**eno1.S (phosphopyruvate hydratase), Xenopus laevis**

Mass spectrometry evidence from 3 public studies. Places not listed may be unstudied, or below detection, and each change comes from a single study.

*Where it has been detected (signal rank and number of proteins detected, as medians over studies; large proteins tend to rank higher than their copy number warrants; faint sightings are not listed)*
- oocytes  #3 of 5100 (1 study)
- animal cap blastomeres  #8 of 740 (1 study)
- blastomeres  #13 of 100 (1 study)